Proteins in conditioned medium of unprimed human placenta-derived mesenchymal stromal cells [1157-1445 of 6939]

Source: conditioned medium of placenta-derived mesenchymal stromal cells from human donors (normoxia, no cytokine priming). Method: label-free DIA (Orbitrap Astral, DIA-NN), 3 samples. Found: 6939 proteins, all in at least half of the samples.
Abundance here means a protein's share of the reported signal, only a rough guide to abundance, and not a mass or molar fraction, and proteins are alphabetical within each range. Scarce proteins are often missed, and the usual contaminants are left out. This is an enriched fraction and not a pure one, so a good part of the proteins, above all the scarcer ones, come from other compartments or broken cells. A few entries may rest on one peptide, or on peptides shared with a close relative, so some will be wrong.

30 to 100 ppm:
  ACADVL, Very long-chain specific acyl-CoA dehydrogenase, mitochondrial: known location: mitochondrion
  ACAT2, Acetyl-CoA acetyltransferase, cytosolic: known location: cytoplasm and cytosol
  ACTN2, Alpha-actinin-2: known location: cytoplasm and myofibril
  ADAMTS12, A disintegrin and metalloproteinase with thrombospondin motifs 12: known location: secreted and extracellular space
  ADAMTSL1, ADAMTS-like protein 1: known location: secreted and extracellular space
  ADRM1, Proteasomal ubiquitin receptor ADRM1: known location: cytoplasm and nucleus
  ADSL, Adenylosuccinate lyase
  AIFM1, Apoptosis-inducing factor 1, mitochondrial: known location: mitochondrion and cytoplasm
  AIMP2, Aminoacyl tRNA synthase complex-interacting multifunctional protein 2: known location: cytoplasm and cytosol
  AK1, Adenylate kinase isoenzyme 1: known location: cytoplasm
  AK2, Adenylate kinase 2, mitochondrial: known location: mitochondrion
  AKR1C2, Aldo-keto reductase family 1 member C2: known location: cytoplasm and cytosol
  AKR1D1, Aldo-keto reductase family 1 member D1: known location: cytoplasm
  ALDOC, Fructose-bisphosphate aldolase C
  AMY2A, Pancreatic alpha-amylase: known location: secreted and extracellular space
  ANP32E, Acidic leucine-rich nuclear phosphoprotein 32 family member E: known location: cytoplasm and nucleus
  AP1B1, AP-1 complex subunit beta-1: known location: Golgi and cytoplasmic vesicle
  AP1G1, AP-1 complex subunit gamma-1: known location: Golgi and cytoplasmic vesicle
  AP3B1, AP-3 complex subunit beta-1: known location: cytoplasmic vesicle and clathrin-coated vesicle membrane
  APEH, Acylamino-acid-releasing enzyme: known location: cytoplasm
  APOD, Apolipoprotein D: known location: secreted
  ARF5, ADP-ribosylation factor 5: known location: Golgi and cytoplasm
  ASAH1, Acid ceramidase: known location: lysosome and secreted
  ASMTL, Probable bifunctional dTTP/UTP pyrophosphatase/methyltransferase protein
  ATL3, Atlastin-3: known location: endoplasmic reticulum
  ATP2B1, Plasma membrane calcium-transporting ATPase 1: known location: cell membrane and basolateral cell membrane
  ATP2B4, Plasma membrane calcium-transporting ATPase 4: known location: cell membrane and cell projection
  ATP5F1C, ATP synthase F(1) complex subunit gamma, mitochondrial: known location: mitochondrion
  ATP5IF1, ATPase inhibitor, mitochondrial: known location: mitochondrion
  ATP5PD, ATP synthase peripheral stalk subunit d, mitochondrial: known location: mitochondrion
  ATP5PO, ATP synthase peripheral stalk subunit OSCP, mitochondrial: known location: mitochondrion
  ATP6V1A, V-type proton ATPase catalytic subunit A: known location: cytoplasm and cytosol
  ATP6V1B2, V-type proton ATPase subunit B, brain isoform: known location: apical cell membrane and melanosome
  ATRN, Attractin: known location: cell membrane and secreted
  ATXN10, Ataxin-10: known location: cytoplasm and perinuclear region
  BAG2, BAG family molecular chaperone regulator 2
  BCAP31, B-cell receptor-associated protein 31: known location: endoplasmic reticulum
  BMPER, BMP-binding endothelial regulator protein: known location: secreted
  BOLA2, BolA-like protein 2: known location: cytoplasm and nucleus
  BST1, ADP-ribosyl cyclase/cyclic ADP-ribose hydrolase 2: known location: cell membrane
  BTD, Biotinidase: known location: secreted and extracellular space
  BUB3, Mitotic checkpoint protein BUB3: known location: nucleus and chromosome
  CAB39, Calcium-binding protein 39: known location: cytoplasm
  CAD, Multifunctional protein CAD: known location: cytoplasm and nucleus
  CAPG, Macrophage-capping protein: known location: nucleus and cytoplasm
  CAV1, Caveolin-1: known location: Golgi and cell membrane
  CCDC50, Coiled-coil domain-containing protein 50: known location: cytoplasm
  CDCP1, CUB domain-containing protein 1: known location: cell membrane and secreted
  CDV3, Protein CDV3 homolog: known location: cytoplasm
  CFI, Complement factor I: known location: secreted and extracellular space
  CHMP5, Charged multivesicular body protein 5: known location: cytoplasm and cytosol
  CHST14, Carbohydrate sulfotransferase 14: known location: Golgi
  CLEC3B, Tetranectin: known location: secreted
  CLSTN3, Calsyntenin-3: known location: postsynaptic cell membrane and endoplasmic reticulum
  CNP, 2',3'-cyclic-nucleotide 3'-phosphodiesterase: known location: membrane and melanosome
  COL4A5, Collagen alpha-5(IV) chain: known location: secreted and extracellular space
  COLGALT1, Procollagen galactosyltransferase 1: known location: endoplasmic reticulum
  COPS2, COP9 signalosome complex subunit 2: known location: cytoplasm and nucleus
  COPS4, COP9 signalosome complex subunit 4: known location: cytoplasm and nucleus
  COPS5, COP9 signalosome complex subunit 5: known location: cytoplasm and cytosol
  COPS6, COP9 signalosome complex subunit 6: known location: nucleus and cytoplasm
  COPZ2, Coatomer subunit zeta-2: known location: cytoplasm and endoplasmic reticulum
  COX6B1, Cytochrome c oxidase subunit 6B1: known location: mitochondrion
  CRIM1, Cysteine-rich motor neuron 1 protein: known location: secreted and cell membrane
  CRISPLD2, Cysteine-rich secretory protein LCCL domain-containing 2: known location: secreted
  CST1, Cystatin-SN: known location: secreted
  CSTF3, Cleavage stimulation factor subunit 3: known location: nucleus
  CTBP1, C-terminal-binding protein 1: known location: cytoplasm and nucleus
  CTNNA2, Catenin alpha-2: known location: cell membrane and cytoplasm
  CTNNBL1, Beta-catenin-like protein 1: known location: nucleus and cytoplasm
  CTPS1, CTP synthase 1: known location: cytoplasm and cytosol
  CTSA, Lysosomal protective protein: known location: lysosome
  DBNL, Drebrin-like protein: known location: cytoplasm and cytoskeleton
  DCK, Deoxycytidine kinase: known location: nucleus
  DCTD, Deoxycytidylate deaminase
  DCTN1, Dynactin subunit 1: known location: cytoplasm and cytoskeleton
  DCTN5, Dynactin subunit 5: known location: cytoplasm and cytoskeleton
  DDB2, DNA damage-binding protein 2: known location: nucleus and chromosome
  DDX3X, ATP-dependent RNA helicase DDX3X: known location: cell membrane and nucleus
  DDX5, Probable ATP-dependent RNA helicase DDX5: known location: nucleus and nucleolus
  DECR1, 2,4-dienoyl-CoA reductase [(3E)-enoyl-CoA-producing], mitochondrial: known location: mitochondrion
  DEK, Protein DEK: known location: nucleus
  DKC1, H/ACA ribonucleoprotein complex subunit DKC1: known location: nucleus and nucleolus
  DNAJA1, DnaJ homolog subfamily A member 1: known location: membrane and cytoplasm
  DSG2, Desmoglein-2: known location: cell membrane and cell junction
  DYNC1LI1, Cytoplasmic dynein 1 light intermediate chain 1: known location: cytoplasm and chromosome
  ECHS1, Enoyl-CoA hydratase, mitochondrial: known location: mitochondrion
  EFTUD2, 116 kDa U5 small nuclear ribonucleoprotein component: known location: nucleus
  EIF2S2, Eukaryotic translation initiation factor 2 subunit 2: known location: cytoplasm and cytosol
  EIF3G, Eukaryotic translation initiation factor 3 subunit G: known location: cytoplasm and nucleus
  EIF4EBP1, Eukaryotic translation initiation factor 4E-binding protein 1: known location: cytoplasm and nucleus
  EIF4G1, Eukaryotic translation initiation factor 4 gamma 1: known location: cytoplasm and nucleus
  EIF4H, Eukaryotic translation initiation factor 4H: known location: cytoplasm and perinuclear region
  ELOB, Elongin-B: known location: nucleus
  ENO2, Gamma-enolase: known location: cytoplasm and cell membrane
  ESM1, Endothelial cell-specific molecule 1: known location: secreted
  ESYT1, Extended synaptotagmin-1: known location: endoplasmic reticulum and cell membrane
  ETFB, Electron transfer flavoprotein subunit beta: known location: mitochondrion
  FADD, FAS-associated death domain protein: known location: cytoplasm
  FAP, Prolyl endopeptidase FAP: known location: cell surface and cell membrane
  FARP1, FERM, ARHGEF and pleckstrin domain-containing protein 1: known location: cell membrane and synapse
  FARSA, Phenylalanine--tRNA ligase alpha subunit: known location: cytoplasm
  FARSB, Phenylalanine--tRNA ligase beta subunit: known location: cytoplasm
  FBL, rRNA 2'-O-methyltransferase fibrillarin: known location: nucleus and nucleolus
  FGF7, Fibroblast growth factor 7: known location: secreted
  FHL2, Four and a half LIM domains protein 2: known location: cytoplasm and nucleus
  FIBIN, Fin bud initiation factor homolog: known location: secreted and Golgi
  FKBP11, Peptidyl-prolyl cis-trans isomerase FKBP11: known location: membrane
  FKBP14, Peptidyl-prolyl cis-trans isomerase FKBP14: known location: endoplasmic reticulum
  FMOD, Fibromodulin: known location: secreted and extracellular space
  FUBP1, Far upstream element-binding protein 1: known location: nucleus
  GALNT12, Polypeptide N-acetylgalactosaminyltransferase 12: known location: Golgi
  GALNT5, Polypeptide N-acetylgalactosaminyltransferase 5: known location: Golgi
  GBP1, Guanylate-binding protein 1: known location: cytoplasmic vesicle membrane and Golgi
  GIPC2, PDZ domain-containing protein GIPC2: known location: cytoplasm
  GLB1, Beta-galactosidase: known location: lysosome and cytoplasm
  GLG1, Golgi apparatus protein 1: known location: Golgi and cytoplasm
  GLTP, Glycolipid transfer protein: known location: cytoplasm
  GNA11, Guanine nucleotide-binding protein subunit alpha-11: known location: cell membrane and cytoplasm
  GPX3, Glutathione peroxidase 3: known location: secreted
  GSTM3, Glutathione S-transferase Mu 3: known location: cytoplasm
  HADHB, Trifunctional enzyme subunit beta, mitochondrial: known location: mitochondrion and endoplasmic reticulum
  HEBP2, Heme-binding protein 2: known location: cytoplasm and mitochondrion
  HGFAC, Hepatocyte growth factor activator serine protease: known location: secreted
  HGS, Hepatocyte growth factor-regulated tyrosine kinase substrate: known location: cytoplasm and early endosome membrane
  HLA-C, HLA class I histocompatibility antigen, C alpha chain: known location: cell membrane and endoplasmic reticulum
  HMCN1, Hemicentin-1: known location: secreted and extracellular space
  HMGA2, High mobility group protein HMGI-C: known location: nucleus
  HMGB2, High mobility group protein B2: known location: nucleus and chromosome
  HNRNPDL, Heterogeneous nuclear ribonucleoprotein D-like: known location: nucleus and cytoplasm
  HNRNPH1, Heterogeneous nuclear ribonucleoprotein H: known location: nucleus and nucleoplasm
  HS3ST1, Heparan sulfate glucosamine 3-O-sulfotransferase 1: known location: Golgi
  HSPA2, Heat shock-related 70 kDa protein 2: known location: cytoplasm and cytoskeleton
  HSPBP1, Hsp70-binding protein 1
  HTATIP2, Protein HTATIP2: known location: cytoplasm
  HTRA3, Serine protease HTRA3: known location: secreted
  IARS2, Isoleucine--tRNA ligase, mitochondrial: known location: mitochondrion
  IGF2R, Cation-independent mannose-6-phosphate receptor: known location: Golgi and endosome membrane
  IKBKB, Inhibitor of nuclear factor kappa-B kinase subunit beta: known location: cytoplasm and nucleus
  IL6ST, Interleukin-6 receptor subunit beta: known location: cell membrane and secreted
  IRGQ, Immunity-related GTPase family Q protein: known location: lysosome and cytoplasmic vesicle
  ITGA6, Integrin alpha-6: known location: cell membrane
  ITGB2, Integrin beta-2: known location: cell membrane and membrane raft
  KIAA0319L, Dyslexia-associated protein KIAA0319-like protein: known location: cytoplasmic granule membrane and Golgi
  KIFBP, KIF-binding protein: known location: cytoplasm and cytoskeleton
  KPNA1, Importin subunit alpha-5: known location: cytoplasm and nucleus
  KPNA3, Importin subunit alpha-4: known location: cytoplasm and nucleus
  KPNA4, Importin subunit alpha-3: known location: cytoplasm and nucleus
  LAMP2, Lysosome-associated membrane glycoprotein 2: known location: lysosome and endosome membrane
  LAP3, Cytosol aminopeptidase: known location: cytoplasm
  LARP7, La-related protein 7: known location: nucleus and nucleoplasm
  LMAN1, Protein ERGIC-53: known location: endoplasmic reticulum and Golgi
  LOXL3, Lysyl oxidase homolog 3: known location: secreted and extracellular space
  LPP, Lipoma-preferred partner: known location: nucleus and cytoplasm
  LRPAP1, Alpha-2-macroglobulin receptor-associated protein: known location: rough endoplasmic reticulum lumen and endoplasmic reticulum
  LSM2, U6 snRNA-associated Sm-like protein LSm2: known location: nucleus
  LSM8, U6 snRNA-associated Sm-like protein LSm8: known location: nucleus
  LTA4H, Leukotriene A-4 hydrolase: known location: cytoplasm
  LYPLA1, Acyl-protein thioesterase 1: known location: cytoplasm and cell membrane
  LZTFL1, Leucine zipper transcription factor-like protein 1: known location: cytoplasm
  MAGOHB, Protein mago nashi homolog 2: known location: nucleus
  MAP1LC3A, Microtubule-associated protein 1 light chain 3 alpha: known location: cytoplasmic vesicle and autophagosome membrane
  MAP4K4, Mitogen-activated protein kinase kinase kinase kinase 4: known location: cytoplasm
  MAPK1, Mitogen-activated protein kinase 1: known location: cytoplasm and cytoskeleton
  MAPK14, Mitogen-activated protein kinase 14: known location: cytoplasm and nucleus
  MARS1, Methionine--tRNA ligase, cytoplasmic: known location: cytoplasm and cytosol
  MAT2B, Methionine adenosyltransferase 2 subunit beta
  MATR3, Matrin-3: known location: nucleus
  MCM2, DNA replication licensing factor MCM2: known location: nucleus and chromosome
  MCRIP1, Mapk-regulated corepressor-interacting protein 1: known location: nucleus and cytoplasm
  MDK, Midkine: known location: secreted
  ME1, NADP-dependent malic enzyme: known location: cytoplasm
  MESD, LRP chaperone MESD: known location: endoplasmic reticulum
  MPRIP, Myosin phosphatase Rho-interacting protein: known location: cytoplasm and cytoskeleton
  MT-CO2, Cytochrome c oxidase subunit 2: known location: mitochondrion
  MTR, Methionine synthase: known location: cytoplasm
  MYH14, Myosin-14
  MYLK, Myosin light chain kinase, smooth muscle: known location: cytoplasm and cell projection
  MYO1B, Unconventional myosin-Ib
  NAGK, N-acetyl-D-glucosamine kinase
  NAPA, Alpha-soluble NSF attachment protein: known location: cell membrane
  NASP, Nuclear autoantigenic sperm protein: known location: cytoplasm and nucleus
  NDUFAB1, Acyl carrier protein, mitochondrial: known location: mitochondrion
  NRAS, GTPase NRas: known location: cell membrane and Golgi
  NSF, Vesicle-fusing ATPase: known location: cytoplasm
  NTPCR, Cancer-related nucleoside-triphosphatase
  NUCKS1, Nuclear ubiquitous casein and cyclin-dependent kinase substrate 1: known location: nucleus and chromosome
  OSTC, Oligosaccharyltransferase complex subunit OSTC: known location: endoplasmic reticulum and membrane
  OSTF1, Osteoclast-stimulating factor 1: known location: cytoplasm
  OXR1, Oxidation resistance protein 1: known location: mitochondrion
  PAK2, Serine/threonine-protein kinase PAK 2: known location: cytoplasm and nucleus
  PARN, Poly(A)-specific ribonuclease PARN: known location: nucleus and cytoplasm
  PARP1, Poly [ADP-ribose] polymerase 1: known location: chromosome and nucleus
  PDGFD, Platelet-derived growth factor D: known location: secreted
  PDLIM1, PDZ and LIM domain protein 1: known location: cytoplasm and cytoskeleton
  PDXK, Pyridoxal kinase: known location: cytoplasm and cytosol
  PEA15, Astrocytic phosphoprotein PEA-15: known location: cytoplasm
  PFKL, ATP-dependent 6-phosphofructokinase, liver type: known location: cytoplasm
  PGRMC2, Membrane-associated progesterone receptor component 2: known location: membrane and nucleus
  PHPT1, 14 kDa phosphohistidine phosphatase: known location: cytoplasm
  PICALM, Phosphatidylinositol-binding clathrin assembly protein: known location: cell membrane and membrane
  PITPNA, Phosphatidylinositol transfer protein alpha isoform: known location: cytoplasm and nucleus
  PKLR, Pyruvate kinase PKLR
  PLBD2, Putative phospholipase B-like 2: known location: lysosome
  PLP2, Proteolipid protein 2: known location: membrane
  PMPCA, Mitochondrial-processing peptidase subunit alpha: known location: mitochondrion
  PODN, Podocan: known location: secreted and extracellular space
  POFUT1, GDP-fucose protein O-fucosyltransferase 1: known location: endoplasmic reticulum
  PPM1F, Protein phosphatase 1F
  PPP1R14B, Protein phosphatase 1 regulatory subunit 14B: known location: cytoplasm
  PPP1R2, Protein phosphatase inhibitor 2
  PPP3CA, Protein phosphatase 3 catalytic subunit alpha: known location: cytoplasm and cell membrane
  PRCP, Lysosomal Pro-X carboxypeptidase: known location: lysosome
  PRPF19, Pre-mRNA-processing factor 19: known location: nucleus and nucleoplasm
  PSMD5, 26S proteasome non-ATPase regulatory subunit 5
  PSMD6, 26S proteasome non-ATPase regulatory subunit 6
  PTGDS, Prostaglandin-H2 D-isomerase: known location: rough endoplasmic reticulum and nucleus
  PTPRK, Receptor-type tyrosine-protein phosphatase kappa: known location: cell junction and adherens junction
  PTRHD1, Putative peptidyl-tRNA hydrolase PTRHD1
  QARS1, Glutamine--tRNA ligase: known location: cytoplasm and cytosol
  QPRT, Nicotinate-nucleotide pyrophosphorylase [carboxylating]
  RAB13, Ras-related protein Rab-13: known location: cell membrane and cytoplasmic vesicle membrane
  RAB1B, Ras-related protein Rab-1B: known location: cytoplasm and membrane
  RAB6A, Ras-related protein Rab-6A: known location: Golgi and cytoplasmic vesicle
  RABGGTA, Geranylgeranyl transferase type-2 subunit alpha
  RALY, RNA-binding protein Raly: known location: nucleus
  RANBP6, Ran-binding protein 6: known location: cytoplasm and nucleus
  RANGAP1, Ran GTPase-activating protein 1: known location: cytoplasm and nucleus
  RAP1B, Ras-related protein Rap-1b: known location: cell membrane and cytoplasm
  RARRES2, Retinoic acid receptor responder protein 2: known location: secreted
  RASA1, Ras GTPase-activating protein 1: known location: cytoplasm
  RBM17, Splicing factor 45: known location: nucleus
  RBM8A, RNA-binding protein 8A: known location: nucleus and cytoplasm
  RNF213, E3 ubiquitin-protein ligase RNF213: known location: cytoplasm and cytosol
  RO60, RNA-binding protein RO60: known location: cytoplasm
  RPL29, Large ribosomal subunit protein eL29: known location: cytoplasm
  RPL36AL, Ribosomal protein eL42-like: known location: cytoplasm
  RPN2, Dolichyl-diphosphooligosaccharide--protein glycosyltransferase subunit 2: known location: endoplasmic reticulum
  RPS6KA3, Ribosomal protein S6 kinase alpha-3: known location: nucleus and cytoplasm
  RTCA, RNA 3'-terminal phosphate cyclase: known location: nucleus and nucleoplasm
  S100A9, Protein S100-A9: known location: secreted and cytoplasm
  SARNP, SAP domain-containing ribonucleoprotein: known location: nucleus
  SCFD1, Sec1 family domain-containing protein 1: known location: cytoplasm and endoplasmic reticulum
  SCYL2, SCY1-like protein 2: known location: cytoplasmic vesicle and clathrin-coated vesicle
  SEC24C, Protein transport protein Sec24C: known location: cytoplasmic vesicle and copii-coated vesicle membrane
  SEMA5A, Semaphorin-5A: known location: membrane
  SERPINB2, Plasminogen activator inhibitor 2: known location: cytoplasm and secreted
  SF3B2, Splicing factor 3B subunit 2: known location: nucleus
  SGTB, Small glutamine-rich tetratricopeptide repeat-containing protein beta
  SHISA5, Protein shisa-5: known location: endoplasmic reticulum and nucleus
  SLC12A4, Solute carrier family 12 member 4: known location: cell membrane
  SLC2A1, Solute carrier family 2, facilitated glucose transporter member 1: known location: cell membrane and melanosome
  SLC9A1, Sodium/hydrogen exchanger 1: known location: cell membrane and basolateral cell membrane
  SLK, STE20-like serine/threonine-protein kinase: known location: cytoplasm
  SMARCC2, SWI/SNF complex subunit SMARCC2: known location: nucleus
  SNRPB2, U2 small nuclear ribonucleoprotein B'': known location: nucleus
  SNTB2, Beta-2-syntrophin: known location: membrane and cytoplasmic vesicle
  SOD3, Extracellular superoxide dismutase [Cu-Zn]: known location: secreted and extracellular space
  SP100, Nuclear autoantigen Sp-100: known location: nucleus and pml body
  SRC, Proto-oncogene tyrosine-protein kinase Src: known location: cell membrane and mitochondrion
  SRP14, Signal recognition particle 14 kDa protein: known location: cytoplasm
  SRSF7, Serine/arginine-rich splicing factor 7: known location: nucleus and cytoplasm
  SSBP1, Single-stranded DNA-binding protein, mitochondrial: known location: mitochondrion
  STAT1, Signal transducer and activator of transcription 1-alpha/beta: known location: cytoplasm and nucleus
  STK24, Serine/threonine-protein kinase 24: known location: cytoplasm and nucleus
  STT3A, Dolichyl-diphosphooligosaccharide--protein glycosyltransferase subunit STT3A: known location: endoplasmic reticulum
  SUGT1, Protein SGT1 homolog: known location: cytoplasm and nucleus
  TBCB, Tubulin-folding cofactor B: known location: cytoplasm and cytoskeleton
  TIFAB, TRAF-interacting protein with FHA domain-containing protein B
  TOR1B, Torsin-1B: known location: endoplasmic reticulum and nucleus
  TSN, Translin: known location: cytoplasm and nucleus
  TSPAN3, Tetraspanin-3: known location: membrane
  TUBB2A, Tubulin beta-2A chain: known location: cytoplasm and cytoskeleton
  TUFM, Elongation factor Tu, mitochondrial: known location: mitochondrion
  TXLNA, Alpha-taxilin
  UBE2M, NEDD8-conjugating enzyme Ubc12
  UBR4, E3 ubiquitin-protein ligase UBR4: known location: cytoplasm and cytoskeleton
  ULBP2, UL16-binding protein 2: known location: cell membrane and endoplasmic reticulum
  USO1, General vesicular transport factor p115: known location: cytoplasm and cytosol
  USP9X, Ubiquitin carboxyl-terminal hydrolase 9X: known location: cytoplasm and cytosol
  UXS1, UDP-glucuronic acid decarboxylase 1: known location: Golgi
  VASP, Vasodilator-stimulated phosphoprotein: known location: cytoplasm and cytoskeleton
  VEGFA, Vascular endothelial growth factor A, long form: known location: cytoplasm and nucleus
  VPS26A, Vacuolar protein sorting-associated protein 26A: known location: cytoplasm and endosome membrane
  VPS4B, Vacuolar protein sorting-associated protein 4B: known location: late endosome membrane
  WASHC5, WASH complex subunit 5: known location: cytoplasm and cytosol
  XYLT2, Xylosyltransferase 2: known location: Golgi and secreted
  ZC3HAV1, Zinc finger CCCH-type antiviral protein 1: known location: cytoplasm and nucleus
  ZNRD2, Protein ZNRD2: known location: cytoplasm